## Dmel\CG17834, FI04485p, Drosophila melanogaster

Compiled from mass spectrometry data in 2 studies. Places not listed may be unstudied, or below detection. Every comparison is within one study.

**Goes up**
dissected guts of adult male Drosophila melanogaster; P. entomophila infection (6 h) vs uninfected: 4.6× (n=5)
dissected guts of adult male Drosophila melanogaster; P. entomophila infection (16 h) vs uninfected: 4.3× (n=5)
Drosophila melanogaster prepupae; Lsp2 knockdown vs control: 1.6× (n=6)